Lman1 Protein ERGIC-53 in Mus musculus [Q9D0F3] (entries 1 to 241 of 482)

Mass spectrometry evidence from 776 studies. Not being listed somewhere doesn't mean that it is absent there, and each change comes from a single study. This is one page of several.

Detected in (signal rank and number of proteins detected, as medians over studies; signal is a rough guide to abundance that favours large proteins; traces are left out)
- pancreatic islets: no. 60 of 5500 (7 studies, 31 to 140)
- pancreatic beta cells: no. 51 of 2700 (2 studies, 33 to 69)
- lacrimal gland: no. 38 of 1500 (1 study)
- sublingual gland: no. 77 of 3900 (1 study)
- submandibular gland: no. 79 of 3900 (1 study)
- cortical astrocytes: no. 180 of 6500 (1 study)
- MIN6 cells: no. 180 of 5600 (2 studies, 110 to 240)
- cecal submucosal edema: no. 130 of 2100 (1 study)
- N9 microglia: no. 240 of 6300 (1 study)
- NSC-34 cells: no. 260 of 6300 (1 study)
- pancreas: no. 240 of 4800 (4 studies, 140 to 320)
- calvarial osteoblasts: no. 240 of 4800 (1 study)
- pericytes: no. 260 of 5000 (1 study)
- GT1-7 cells: no. 220 of 3700 (1 study)
- lymph node fibroblastic reticular cells: no. 220 of 2800 (1 study)
- lung fibroblasts: no. 360 of 7100 (1 study)
- intestinal juice: no. 90 of 360 (1 study)
- podocytes: no. 360 of 5500 (2 studies, 340 to 370)
- Paneth cells (Mus musculus with Salmonella enterica): no. 340 of 4600 (1 study)
- intestinal crypts: no. 310 of 3800 (2 studies, 84 to 540)
- nucleus pulposus: no. 330 of 4300 (1 study)
- forebrain excitatory neurons: no. 350 of 4700 (1 study)
- hematopoietic progenitor cells: no. 460 of 6600 (1 study)
- gonadal white adipocytes: no. 500 of 7600 (1 study)
- Paneth cells: no. 380 of 4600 (1 study)
- liver-recruited macrophages: no. 390 of 4600 (1 study)
- mini-oocytes: no. 460 of 6000 (1 study)
- primary hepatocytes: no. 430 of 4900 (2 studies, 280 to 570)
- pancreatic epithelial cells: no. 440 of 5400 (1 study)
- spermatocytes: no. 520 of 7000 (1 study)
- KP-1 cells: no. 380 of 3600 (1 study)
- colon epithelium (Mus musculus with Citrobacter rodentium): no. 500 of 6300 (1 study)
- lineage-negative bone marrow cells: no. 400 of 4000 (1 study)
- stomach: no. 560 of 7700 (3 studies, 550 to 1100)
- hepatocytes: no. 410 of 3900 (5 studies, 290 to 880)
- cardiac endothelial cells: no. 300 of 2100 (1 study)
- gastric epithelial cells: no. 450 of 4400 (1 study)
- pulmonary artery smooth muscle cells: no. 330 of 2200 (1 study)
- small intestine epithelium: no. 450 of 4200 (2 studies, 440 to 460)
- LLC cells: no. 530 of 5500 (1 study)
- intestinal epithelial cells: no. 620 of 7300 (1 study)
- glomerular endothelial cells: no. 470 of 4000 (1 study)
- tenocytes: no. 590 of 6200 (1 study)
- intestinal smooth muscle: no. 240 of 960 (1 study)
- NIH-3T3 cells: no. 530 of 4900 (7 studies, 420 to 1100)
- KPK cells: no. 460 of 3700 (1 study)
- liver: no. 520 of 4500 (95 studies, middle half 400 to 640)
- glomeruli: no. 760 of 9700 (1 study)
- ovary: no. 650 of 6900 (2 studies, 580 to 720)
- CGR8 cells: no. 640 of 6000 (1 study)
- fetal liver HSPCs: no. 500 of 3800 (1 study)
- leukemia stem cells: no. 650 of 6100 (2 studies, 520 to 780)
- MH22a cells: no. 670 of 6300 (1 study)
- hepatoma cells: no. 800 of 8600 (1 study)
- diaphragm: no. 670 of 6100 (1 study)
- prostate: no. 480 of 3100 (2 studies, 420 to 540)
- intestinal crypt (Paneth cell-enriched): no. 270 of 1000 (1 study)
- J774A.1 cells: no. 490 of 3200 (2 studies, 270 to 720)
- humerus: no. 140 of 240 (1 study)
- embryonic fibroblasts: no. 620 of 4800 (26 studies, middle half 480 to 800)
- liver endothelial cells: no. 590 of 4100 (1 study)
- periodontal ligament: no. 210 of 500 (1 study)
- Hepa 1-6 cells: no. 740 of 6100 (2 studies, 570 to 910)
- glomerulus: no. 620 of 4200 (5 studies, 540 to 1100)
- cultured microglia: no. 810 of 7000 (1 study)
- kidney glomerulus: no. 920 of 8800 (1 study)
- brain endothelial cells: no. 600 of 3700 (6 studies, 34 to 960)
- AML cells: no. 740 of 5600 (1 study)
- cardiomyocytes: no. 740 of 5500 (3 studies, 580 to 1000)
- intestine: no. 880 of 7600 (3 studies, 840 to 920)
- bone marrow-derived dendritic cells (Mus musculus with Murine coronavirus): no. 510 of 2600 (1 study)
- peritoneal macrophages: no. 850 of 6800 (1 study)
- RAW264.7 cells: no. 740 of 4900 (5 studies, 570 to 1500)
- blood progenitor cells: no. 980 of 8300 (1 study)
- ileum: no. 690 of 3800 (2 studies, 630 to 740)
- BMA3.1A7 cells: no. 830 of 5500 (1 study)
- right atrium: no. 830 of 5500 (2 studies, 810 to 850)
- Pfa1 cells: no. 720 of 4100 (1 study)
- BV-2 cells: no. 880 of 6100 (4 studies, 750 to 1200)
- cancer-associated fibroblasts: no. 840 of 5500 (1 study)
- spinal cord macrophages: no. 1000 of 8400 (1 study)
- B16 cells: no. 850 of 5600 (1 study)
- mast cells: no. 920 of 6600 (1 study)
- intestinal organoids: no. 770 of 4600 (3 studies, 700 to 1700)
- left atrium: no. 830 of 5300 (2 studies, 820 to 830)
- pluripotent stem cells: no. 960 of 7000 (1 study)
- Neuro-2a cells: no. 830 of 5200 (4 studies, 510 to 1700)
- spermatogonia: no. 890 of 5900 (2 studies, 880 to 900)
- colon epithelial cells: no. 790 of 4700 (5 studies, 280 to 1300)
- alveolar type 2 cells: no. 710 of 3700 (1 study)
- muscle stem cells: no. 890 of 5900 (2 studies, 860 to 910)
- round spermatids: no. 910 of 6100 (2 studies, 800 to 1000)
- Hoxb8-FL cells: no. 600 of 2600 (1 study)
- bone marrow: no. 930 of 6200 (3 studies, 460 to 1500)
- granulosa cells: no. 670 of 3200 (1 study)
- osteoclasts: no. 700 of 3400 (1 study)
- Hoxb8-derived macrophages: no. 850 of 5100 (2 studies, 620 to 1100)
- small intestine: no. 920 of 6000 (2 studies, 570 to 1300)
- Hoxb8 progenitor cells: no. 830 of 4800 (1 study)
- liver sinusoidal endothelial cells: no. 970 of 6500 (1 study)
- proximal colon: no. 920 of 5900 (1 study)
- C2C12 cells: no. 940 of 6100 (2 studies, 830 to 1000)
- colon: no. 700 of 3300 (12 studies, middle half 600 to 830)
- 3T3-L1 adipocytes: no. 660 of 3000 (1 study)
- γδT17 cells: no. 960 of 6100 (1 study)
- intestinal villus: no. 390 of 1000 (1 study)
- Th17 cells: no. 830 of 4600 (2 studies, 710 to 950)
- forebrain: no. 1100 of 7600 (1 study)
- peritoneal exudate cells: no. 860 of 4700 (1 study)
- J774A.1 cells (Mus musculus with Mycobacterium smegmatis): no. 260 of 430 (1 study)
- thoracic aorta: no. 1100 of 7900 (1 study)
- mesangial cells: no. 740 of 3500 (1 study)
- sciatic nerve: no. 1000 of 6700 (4 studies, 930 to 2400)
- fibroblasts: no. 1000 of 6400 (2 studies, 630 to 1400)
- Hoxb8-derived neutrophils: no. 810 of 3900 (1 study)
- colon secretory progenitor cells: no. 440 of 1100 (1 study)
- sperm: no. 840 of 4200 (3 studies, 300 to 1100)
- calvaria: no. 900 of 4600 (1 study)
- Ba/F3 cells: no. 930 of 4900 (3 studies, 430 to 1000)
- splenic red pulp macrophages: no. 1100 of 6400 (1 study)
- astrocytes: no. 1100 of 6800 (2 studies, 560 to 1700)
- jejunum: no. 910 of 4500 (4 studies, 570 to 1400)
- circle of Willis: no. 850 of 4000 (1 study)
- bEnd.3 cells: no. 990 of 5300 (2 studies, 860 to 1100)
- skin: no. 700 of 2600 (4 studies, 400 to 750)
- lung endothelial cells: no. 410 of 900 (1 study)
- peritoneal mast cells: no. 940 of 4700 (1 study)
- blood plasma: no. 610 of 1900 (2 studies, 330 to 880)
- distal colon: no. 1100 of 6000 (1 study)
- ML-1 cells: no. 1200 of 7000 (1 study)
- bone marrow-derived dendritic cells: no. 750 of 2900 (2 studies, 470 to 1000)
- cortical thymic epithelial cells: no. 760 of 2900 (1 study)
- MII oocytes: no. 1000 of 5200 (3 studies, 700 to 1500)
- spleen: no. 1100 of 6300 (12 studies, middle half 860 to 1400)
- LM3 cells: no. 1100 of 5800 (1 study)
- late 2-cell embryo: no. 1000 of 5200 (2 studies, 730 to 1300)
- retinal progenitor cells: no. 980 of 4700 (1 study)
- CLU177 cells: no. 920 of 4100 (1 study)
- heart endothelial cells: no. 410 of 820 (1 study)
- MEF cells: no. 1000 of 5100 (1 study)
- gonadal white adipose tissue: no. 470 of 1000 (1 study)
- immortalized bone marrow-derived macrophages: no. 1000 of 5100 (3 studies, 570 to 2400)
- femur: no. 1100 of 6200 (1 study)
- lung tumor: no. 1000 of 5000 (2 studies, 810 to 1200)
- spinal cord neural stem cells: no. 1100 of 5400 (1 study)
- adipose tissue: no. 1200 of 6500 (1 study)
- IMG microglial cells: no. 1300 of 7700 (2 studies, 820 to 1700)
- cardiac outflow tract: no. 1200 of 6200 (1 study)
- thymus: no. 1300 of 7800 (3 studies, 1100 to 1600)
- visceral adipose tissue: no. 1200 of 6300 (2 studies, 960 to 1400)
- blood basophils: no. 900 of 3700 (1 study)
- forearm bone: no. 1200 of 6400 (1 study)
- EpH4 cells: no. 630 of 1800 (1 study)
- C2C12 myotubes: no. 900 of 3700 (4 studies, 260 to 1100)
- microglia: no. 1100 of 5600 (10 studies, middle half 940 to 1200)
- mIMCD-3 cells: no. 1100 of 5100 (2 studies, 750 to 1400)
- NCU10K cells: no. 900 of 3600 (1 study)
- cytotoxic T cells: no. 1200 of 6600 (5 studies, 1100 to 1500)
- testis: no. 1100 of 5200 (9 studies, middle half 980 to 1200)
- aortic root: no. 760 of 2400 (1 study)
- neural progenitor cells: no. 1000 of 4600 (2 studies, 730 to 1400)
- late 1-cell embryo: no. 1100 of 5200 (2 studies, 680 to 1600)
- retina: no. 860 of 3000 (15 studies, middle half 760 to 1200)
- kidney: no. 1100 of 5100 (26 studies, middle half 880 to 1300)
- embryonic stem cells: no. 1100 of 5000 (25 studies, middle half 930 to 1400)
- paw skin: no. 1300 of 6900 (2 studies, 850 to 1700)
- dorsal root ganglion: no. 1400 of 7900 (3 studies, 1000 to 1500)
- abscess interface (Mus musculus with Staphylococcus aureus): no. 730 of 2200 (1 study)
- 4-cell embryo: no. 710 of 2000 (3 studies, 660 to 870)
- forepaw: no. 930 of 3500 (1 study)
- pelvis: no. 1200 of 6100 (1 study)
- brown adipose tissue: no. 1000 of 4300 (11 studies, middle half 920 to 1100)
- full-grown oocytes: no. 900 of 3200 (2 studies, 730 to 1100)
- tail tendon: no. 760 of 2300 (1 study)
- lung: no. 1100 of 5000 (21 studies, middle half 880 to 1400)
- large intestine: no. 1400 of 7300 (1 study)
- bone marrow-derived macrophages: no. 1100 of 4300 (12 studies, middle half 930 to 1500)
- kidney tubules: no. 1300 of 6100 (2 studies, 1100 to 1500)
- MutuDC cells: no. 1300 of 6400 (1 study)
- tendon: no. 880 of 3000 (2 studies, 750 to 1000)
- skin fibroblasts: no. 1200 of 5400 (1 study)
- gastruloids: no. 1200 of 5000 (1 study)
- cortical cultures (Mus musculus with Human alphaherpesvirus 1): no. 1100 of 4100 (1 study)
- epididymal white adipose tissue: no. 1200 of 4800 (5 studies, 480 to 1400)
- immortalized macrophages: no. 980 of 3400 (2 studies, 690 to 1300)
- macrophages: no. 1200 of 5500 (2 studies, 1100 to 1400)
- E0771 cells: no. 1300 of 6000 (1 study)
- heart left ventricle: no. 1100 of 4200 (5 studies, 710 to 1300)
- aortic arch: no. 740 of 1900 (2 studies, 710 to 770)
- superior mesenteric artery: no. 830 of 2400 (1 study)
- inhibitory forebrain neurons: no. 1000 of 3800 (1 study)
- anterior presomitic mesoderm: no. 1500 of 7500 (1 study)
- ileum (Mus musculus with Schistosoma mansoni): no. 560 of 1100 (1 study)
- cortical cultures: no. 880 of 2700 (2 studies, 750 to 1000)
- oocytes: no. 910 of 2800 (6 studies, 620 to 1500)
- right ventricle: no. 1200 of 4800 (4 studies, 890 to 1300)
- bone marrow monocytes: no. 1100 of 4100 (1 study)
- Purkinje cells: no. 880 of 2600 (1 study)
- Pfa1 embryonic fibroblasts: no. 760 of 1900 (1 study)
- AML12 cells: no. 1100 of 4100 (3 studies, 1000 to 1100)
- skeletal muscle endothelial cells: no. 500 of 810 (1 study)
- T-cell blasts: no. 1100 of 4100 (1 study)
- aorta: no. 1100 of 4000 (4 studies, 840 to 1300)
- posterior presomitic mesoderm: no. 1500 of 7400 (1 study)
- 1-cell embryo: no. 880 of 2500 (1 study)
- CD4+ T cells: no. 1500 of 7100 (7 studies, 960 to 3200)
- cecum: no. 1200 of 4200 (1 study)
- TtT/GF cells: no. 800 of 2000 (1 study)
- 2-cell embryo: no. 860 of 2200 (1 study)
- CD8+ T cells: no. 1500 of 6500 (14 studies, middle half 1200 to 1700)
- Y1 cells: no. 1100 of 3400 (1 study)
- MPC3 cells: no. 920 of 2500 (1 study)
- mixed forebrain culture: no. 1100 of 3300 (1 study)
- subcutaneous adipose tissue: no. 1400 of 6200 (2 studies, 930 to 2000)
- skeletal muscle: no. 1100 of 3600 (11 studies, middle half 920 to 1500)
- colon absorptive progenitor cells: no. 750 of 1600 (1 study)
- reprogrammed hepatocytes: no. 1200 of 3800 (1 study)
- left ventricle: no. 1300 of 4700 (6 studies, 840 to 1400)
- lens: no. 1000 of 3100 (2 studies, 820 to 1300)
- head: no. 1400 of 5800 (1 study)
- somites: no. 1600 of 7500 (1 study)
- embryo head: no. 1600 of 7400 (1 study)
- cornea: no. 630 of 1100 (1 study)
- bone marrow neutrophils: no. 1200 of 4000 (3 studies, 910 to 1400)
- activated CD4+ T cells: no. 1300 of 4600 (2 studies, 1100 to 1500)
- subcutaneous white adipose tissue: no. 1500 of 6100 (3 studies, 1200 to 1700)
- oocytes and preimplantation embryos: no. 980 of 2600 (1 study)
- embryo: no. 1400 of 5400 (2 studies, 1300 to 1500)
- cerebrospinal fluid: no. 860 of 1900 (3 studies, 740 to 890)
- pancreatic cancer cells: no. 1600 of 7100 (1 study)
- preCFU-E bone marrow progenitors: no. 1300 of 4400 (1 study)
- B16-F10 cells: no. 1700 of 7400 (1 study)
- bone marrow-derived macrophages (Mus musculus with Mycobacterium avium): no. 920 of 2100 (1 study)
- colon (Mus musculus with Citrobacter rodentium): no. 1400 of 4700 (1 study)
- colon enterocytes: no. 770 of 1500 (1 study)
- natural killer cells: no. 1300 of 4600 (2 studies, 1200 to 1500)
- primary myoblasts: no. 1400 of 5000 (2 studies, 650 to 2200)
- lung tumor-derived cells: no. 850 of 1800 (1 study)
- dentate gyrus granule cell layer: no. 1200 of 3700 (1 study)
- heart: no. 1300 of 4100 (29 studies, middle half 1100 to 1400)
- hepatocellular carcinoma tumor: no. 660 of 1100 (1 study)